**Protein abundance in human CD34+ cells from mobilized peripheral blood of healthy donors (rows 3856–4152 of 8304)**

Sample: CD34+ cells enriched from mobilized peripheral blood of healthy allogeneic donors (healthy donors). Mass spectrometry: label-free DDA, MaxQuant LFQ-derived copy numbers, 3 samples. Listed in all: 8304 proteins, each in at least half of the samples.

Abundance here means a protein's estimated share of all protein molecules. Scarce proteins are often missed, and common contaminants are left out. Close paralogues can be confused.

MNAT1 [P51948]: 1 ppm; UNG [P13051]: 1 ppm; MOB3A [Q96BX8]: 1 ppm; FBXO4 [Q9UKT5]: 1 ppm; PRUNE1 [Q86TP1]: 1 ppm; SCAMP4 [Q969E2]: 1 ppm; HMG20B [Q9P0W2]: 1 ppm; RALBP1 [Q15311]: 1 ppm; CNOT10 [Q9H9A5]: 1 ppm; STRIP1 [Q5VSL9]: 1 ppm; NRF1 [Q16656]: 1 ppm; GPAA1 [O43292]: 1 ppm; DERL2 [Q9GZP9]: 1 ppm; AAMP [Q13685]: 1 ppm; LRCH3 [Q96II8]: 1 ppm; PREX1 [Q8TCU6]: 1 ppm; GTPBP10 [A4D1E9]: 1 ppm; AHCTF1 [Q8WYP5]: 1 ppm; TRIM56 [Q9BRZ2]: 1 ppm; BRD7 [Q9NPI1]: 1 ppm; SMARCAL1 [Q9NZC9]: 1 ppm; ZNRD2 [O60232]: 1 ppm; SDAD1 [Q9NVU7]: 1 ppm; ZSWIM1 [Q9BR11]: 1 ppm.
MLST8 [Q9BVC4]: 1 ppm; MAPK12 [P53778]: 1 ppm; SAP30L [Q9HAJ7]: 1 ppm; ACSS2 [Q9NR19]: 1 ppm; CD36 [P16671]: 1 ppm; THG1L [Q9NWX6]: 0.99 ppm; MFSD10 [Q14728]: 0.99 ppm; STX6 [O43752]: 0.99 ppm; POP1 [Q99575]: 0.99 ppm; GTF2A2 [P52657]: 0.99 ppm; CELF1 [Q92879]: 0.99 ppm; ATG5 [Q9H1Y0]: 0.99 ppm; CDC34 [P49427]: 0.99 ppm; PRKD2 [Q9BZL6]: 0.99 ppm; ABCD3 [P28288]: 0.99 ppm; INTS10 [Q9NVR2]: 0.99 ppm; ATE1 [O95260]: 0.98 ppm; SRBD1 [Q8N5C6]: 0.98 ppm; DYRK1A [Q13627]: 0.98 ppm; MAP1A [P78559]: 0.98 ppm; NSMCE1 [Q8WV22]: 0.98 ppm; CCDC90B [Q9GZT6]: 0.98 ppm; PRSS57 [Q6UWY2]: 0.98 ppm; SUDS3 [Q9H7L9]: 0.98 ppm.
SEC24B [O95487]: 0.98 ppm; HBM [Q6B0K9]: 0.98 ppm; GAK [O14976]: 0.98 ppm; CHKB [Q9Y259]: 0.98 ppm; DDX55 [Q8NHQ9]: 0.98 ppm; UFSP2 [Q9NUQ7]: 0.98 ppm; ZNF706 [Q9Y5V0]: 0.98 ppm; MED22 [Q15528]: 0.98 ppm; ADAM10 [O14672]: 0.98 ppm; L3HYPDH [Q96EM0]: 0.98 ppm; HTT [P42858]: 0.98 ppm; POFUT1 [Q9H488]: 0.98 ppm; TAF10 [Q12962]: 0.97 ppm; PXMP2 [Q9NR77]: 0.97 ppm; SARDH [Q9UL12]: 0.97 ppm; WARS2 [Q9UGM6]: 0.97 ppm; SYTL4 [Q96C24]: 0.97 ppm; GNAS [Q5JWF2]: 0.97 ppm; VPS37B [Q9H9H4]: 0.97 ppm; PRKAB1 [Q9Y478]: 0.97 ppm; CROCC [Q5TZA2]: 0.97 ppm; ORMDL2 [Q53FV1]: 0.97 ppm; PPIL2 [Q13356]: 0.97 ppm; PYURF [Q96I23]: 0.97 ppm.
TMED8 [Q6PL24]: 0.97 ppm; SATB1 [Q01826]: 0.97 ppm; MED9 [Q9NWA0]: 0.97 ppm; TRIP4 [Q15650]: 0.97 ppm; SMC6 [Q96SB8]: 0.97 ppm; OLFM4 [Q6UX06]: 0.97 ppm, seen in 2 of 3; MT-CO1 [P00395]: 0.97 ppm; TAF7 [Q15545]: 0.96 ppm; C1orf52 [Q8N6N3]: 0.96 ppm; RABGGTB [P53611]: 0.96 ppm; SULT1A3/SULT1A4 [P0DMM9]: 0.96 ppm; USE1 [Q9NZ43]: 0.96 ppm; NUDT10 [Q8NFP7]: 0.96 ppm; HIF1AN [Q9NWT6]: 0.96 ppm; KLC4 [Q9NSK0]: 0.96 ppm; TMED3 [Q9Y3Q3]: 0.96 ppm; NSUN5 [Q96P11]: 0.96 ppm; NR3C1 [P04150]: 0.96 ppm; TGFB1 [P01137]: 0.96 ppm; ZFP91 [Q96JP5]: 0.96 ppm; RABEPK [Q7Z6M1]: 0.96 ppm; MLKL [Q8NB16]: 0.96 ppm; TBPL1 [P62380]: 0.96 ppm; SAMD9 [Q5K651]: 0.96 ppm.
SYAP1 [Q96A49]: 0.95 ppm; EXOC6 [Q8TAG9]: 0.95 ppm; LRMDA [Q9H2I8]: 0.95 ppm; P4HA1 [P13674]: 0.95 ppm; ASPSCR1 [Q9BZE9]: 0.95 ppm; MRPS18C [Q9Y3D5]: 0.95 ppm; TRIM65 [Q6PJ69]: 0.95 ppm; CBX2 [Q14781]: 0.95 ppm; ARFGAP3 [Q9NP61]: 0.95 ppm; MPHOSPH10 [O00566]: 0.95 ppm; UBE2Q1 [Q7Z7E8]: 0.95 ppm; STRN4 [Q9NRL3]: 0.95 ppm; DCP1A [Q9NPI6]: 0.95 ppm; GIPC2 [Q8TF65]: 0.94 ppm; NCK2 [O43639]: 0.94 ppm; SERPINB10 [P48595]: 0.94 ppm; GOLGA7 [Q7Z5G4]: 0.94 ppm; EXD2 [Q9NVH0]: 0.94 ppm; TARS3 [A2RTX5]: 0.94 ppm; NAT1 [P18440]: 0.94 ppm; SMIM8 [Q96KF7]: 0.94 ppm; IFIT5 [Q13325]: 0.94 ppm; IPO11 [Q9UI26]: 0.94 ppm; DOK1 [Q99704]: 0.94 ppm.
SNUPN [O95149]: 0.94 ppm; EXOC8 [Q8IYI6]: 0.94 ppm; ATP1B1 [P05026]: 0.94 ppm; EIF1AD [Q8N9N8]: 0.94 ppm; MEN1 [O00255]: 0.94 ppm; SPC24 [Q8NBT2]: 0.93 ppm; LLPH [Q9BRT6]: 0.93 ppm; GFPT1 [Q06210]: 0.93 ppm; B3GAT3 [O94766]: 0.93 ppm; TMEM230 [Q96A57]: 0.93 ppm; NR2C2AP [Q86WQ0]: 0.93 ppm; FAM241A [Q8N8J7]: 0.93 ppm; SRPK1 [Q96SB4]: 0.93 ppm; C3 [P01024]: 0.93 ppm; PTTG1IP [P53801]: 0.93 ppm; CCM2 [Q9BSQ5]: 0.93 ppm; MRPL32 [Q9BYC8]: 0.93 ppm; VTN [P04004]: 0.93 ppm; PAWR [Q96IZ0]: 0.92 ppm; AUH [Q13825]: 0.92 ppm; PIPSL [A2A3N6]: 0.92 ppm; MED23 [Q9ULK4]: 0.92 ppm; HECTD3 [Q5T447]: 0.92 ppm; KRT18 [P05783]: 0.92 ppm.
ETFRF1 [Q6IPR1]: 0.92 ppm; ARHGAP27 [Q6ZUM4]: 0.92 ppm; URB2 [Q14146]: 0.92 ppm; DDX20 [Q9UHI6]: 0.92 ppm; USP9Y [O00507]: 0.91 ppm; SEC16A [O15027]: 0.91 ppm; MRPL51 [Q4U2R6]: 0.91 ppm; VPS39 [Q96JC1]: 0.91 ppm; TIMMDC1 [Q9NPL8]: 0.91 ppm; ZNF24 [P17028]: 0.91 ppm; DHTKD1 [Q96HY7]: 0.91 ppm; ITPK1 [Q13572]: 0.91 ppm; NFIA [Q12857]: 0.91 ppm; MIDEAS [Q6PJG2]: 0.91 ppm; CRIPT [Q9P021]: 0.91 ppm; ARB2A [Q8WUF8]: 0.91 ppm; AASS [Q9UDR5]: 0.91 ppm; CD81 [P60033]: 0.91 ppm; TMOD2 [Q9NZR1]: 0.91 ppm; NFIC [P08651]: 0.91 ppm; YIPF5 [Q969M3]: 0.91 ppm; SMIM11 [P58511]: 0.91 ppm; PPP2R1B [P30154]: 0.9 ppm; SMC5 [Q8IY18]: 0.9 ppm.
ICAM2 [P13598]: 0.9 ppm; ECSIT [Q9BQ95]: 0.9 ppm; UTP14C [Q5TAP6]: 0.9 ppm; CHCHD7 [Q9BUK0]: 0.9 ppm; TMEM70 [Q9BUB7]: 0.9 ppm; ZFPL1 [O95159]: 0.9 ppm; SENP3 [Q9H4L4]: 0.9 ppm; MMAA [Q8IVH4]: 0.9 ppm; ESS2 [Q96DF8]: 0.9 ppm; MIPEP [Q99797]: 0.9 ppm; VPS8 [Q8N3P4]: 0.9 ppm; STAG1 [Q8WVM7]: 0.9 ppm; PARL [Q9H300]: 0.89 ppm; ZNF598 [Q86UK7]: 0.89 ppm; NMT2 [O60551]: 0.89 ppm; ZNF511 [Q8NB15]: 0.89 ppm; ATXN7L3B [Q96GX2]: 0.89 ppm; BICD2 [Q8TD16]: 0.89 ppm; CHRAC1 [Q9NRG0]: 0.89 ppm; YTHDF2 [Q9Y5A9]: 0.89 ppm; HLA-DMA [P28067]: 0.89 ppm; ACSL5 [Q9ULC5]: 0.89 ppm; CHURC1 [Q8WUH1]: 0.89 ppm; COX15 [Q7KZN9]: 0.89 ppm.
DHX37 [Q8IY37]: 0.89 ppm; CAPN3 [P20807]: 0.89 ppm; STAU2 [Q9NUL3]: 0.89 ppm; TXNRD3 [Q86VQ6]: 0.89 ppm; CA8 [P35219]: 0.89 ppm; TRIP12 [Q14669]: 0.89 ppm; MTG1 [Q9BT17]: 0.89 ppm; DNAJC1 [Q96KC8]: 0.89 ppm; URB1 [O60287]: 0.89 ppm; SARM1 [Q6SZW1]: 0.88 ppm; TTC4 [O95801]: 0.88 ppm; BUD23 [O43709]: 0.88 ppm; CAVIN1 [Q6NZI2]: 0.88 ppm; AKAP17A [Q02040]: 0.88 ppm; AGPAT3 [Q9NRZ7]: 0.88 ppm; XPA [P23025]: 0.88 ppm; DDX60 [Q8IY21]: 0.88 ppm; NME6 [O75414]: 0.88 ppm; TOX4 [O94842]: 0.88 ppm; LRWD1 [Q9UFC0]: 0.87 ppm; THBS1 [P07996]: 0.87 ppm; PHYHD1 [Q5SRE7]: 0.87 ppm; SMAD2 [Q15796]: 0.87 ppm; BNIP3L [O60238]: 0.87 ppm.
B4GALT6 [Q9UBX8]: 0.87 ppm; ZAN [Q9Y493]: 0.87 ppm, seen in 2 of 3; MIA3 [Q5JRA6]: 0.87 ppm; ABAT [P80404]: 0.87 ppm; BCKDK [O14874]: 0.87 ppm; ALDH3B1 [P43353]: 0.87 ppm; SP3 [Q02447]: 0.87 ppm; INTS7 [Q9NVH2]: 0.86 ppm; GATAD1 [Q8WUU5]: 0.86 ppm; SLC25A46 [Q96AG3]: 0.86 ppm; EHMT1 [Q9H9B1]: 0.86 ppm; TUT7 [Q5VYS8]: 0.86 ppm; RBM45 [Q8IUH3]: 0.86 ppm; CNOT11 [Q9UKZ1]: 0.86 ppm; ARAF [P10398]: 0.86 ppm; MED6 [O75586]: 0.86 ppm; ARSA [P15289]: 0.86 ppm; MLF2 [Q15773]: 0.86 ppm; CST7 [O76096]: 0.86 ppm; INTS6 [Q9UL03]: 0.86 ppm; TRIM33 [Q9UPN9]: 0.86 ppm; DCTN5 [Q9BTE1]: 0.86 ppm; MX1 [P20591]: 0.86 ppm; DNM3 [Q9UQ16]: 0.86 ppm.
PTDSS1 [P48651]: 0.85 ppm; Uncharacterized protein FLJ45252 (Q6ZSR9): 0.85 ppm; PFKFB2 [O60825]: 0.85 ppm; EXOG [Q9Y2C4]: 0.85 ppm; NOL8 [Q76FK4]: 0.85 ppm; NSA2 [O95478]: 0.85 ppm; TELO2 [Q9Y4R8]: 0.85 ppm; BRF1 [Q92994]: 0.85 ppm; CYBRD1 [Q53TN4]: 0.85 ppm; MAP7D1 [Q3KQU3]: 0.85 ppm; RFT1 [Q96AA3]: 0.85 ppm; TBCEL [Q5QJ74]: 0.85 ppm; BCL10 [O95999]: 0.85 ppm; ZAP70 [P43403]: 0.85 ppm; PAXBP1 [Q9Y5B6]: 0.85 ppm; SURF1 [Q15526]: 0.85 ppm; GSKIP [Q9P0R6]: 0.84 ppm; SLC4A1AP [Q9BWU0]: 0.84 ppm; COQ6 [Q9Y2Z9]: 0.84 ppm; PAK1 [Q13153]: 0.84 ppm; NIPBL [Q6KC79]: 0.84 ppm; RBM15B [Q8NDT2]: 0.84 ppm; NCEH1 [Q6PIU2]: 0.84 ppm; GLA [P06280]: 0.84 ppm.
METTL17 [Q9H7H0]: 0.84 ppm; GTF3C3 [Q9Y5Q9]: 0.84 ppm; SFXN4 [Q6P4A7]: 0.83 ppm; MED16 [Q9Y2X0]: 0.83 ppm; DPP9 [Q86TI2]: 0.83 ppm; SS18L2 [Q9UHA2]: 0.83 ppm; DCAF8 [Q5TAQ9]: 0.83 ppm; BMI1 [P35226]: 0.83 ppm; PHYKPL [Q8IUZ5]: 0.83 ppm; TBC1D24 [Q9ULP9]: 0.83 ppm; RAP1GAP2 [Q684P5]: 0.83 ppm; MGAT2 [Q10469]: 0.83 ppm; CDKN2C [P42773]: 0.83 ppm; APOL3 [O95236]: 0.83 ppm; CBL [P22681]: 0.83 ppm; PHF3 [Q92576]: 0.83 ppm; DNAJC5 [Q9H3Z4]: 0.83 ppm; BAG4 [O95429]: 0.83 ppm; TJP2 [Q9UDY2]: 0.83 ppm; GIGYF2 [Q6Y7W6]: 0.83 ppm; WDR89 [Q96FK6]: 0.83 ppm; ASCC2 [Q9H1I8]: 0.83 ppm; PPP4R1 [Q8TF05]: 0.83 ppm; INTS1 [Q8N201]: 0.83 ppm.
TASOR [Q9UK61]: 0.83 ppm; ARIH2 [O95376]: 0.83 ppm; APOBEC3F [Q8IUX4]: 0.82 ppm; SPATA20 [Q8TB22]: 0.82 ppm; SS18 [Q15532]: 0.82 ppm; STK39 [Q9UEW8]: 0.82 ppm; RIF1 [Q5UIP0]: 0.82 ppm; MAP1LC3B2/MAP1LC3B [A6NCE7]: 0.82 ppm; VWA8 [A3KMH1]: 0.82 ppm.